## BT_4406 – Putative secreted endoglycosidase, Bacteroides thetaiotaomicron [Q89ZH1]

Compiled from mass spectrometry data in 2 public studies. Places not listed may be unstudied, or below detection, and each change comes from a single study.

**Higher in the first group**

egg-white protein vs glucose as sole carbon source, in Bacteroides thetaiotaomicron VPI-5482 cultures in minimal medium: quantified only in Egg white (n=3)
mucin vs glucose as sole carbon source, in Bacteroides thetaiotaomicron VPI-5482 cultures in minimal medium: quantified only in Mucin (n=3)
soy protein vs glucose as sole carbon source, in Bacteroides thetaiotaomicron VPI-5482 cultures in minimal medium: quantified only in Soy protein (n=3)
egg-white protein vs yeast protein as sole carbon source, in Bacteroides thetaiotaomicron VPI-5482 cultures in minimal medium: 8.9× (n=4)

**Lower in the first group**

glucose-6-phosphate dehydrogenase (BT1221) deletion vs wild type, in outer membrane vesicles from cultures of Bacteroides thetaiotaomicron VPI-5482: 4.9× (n=5)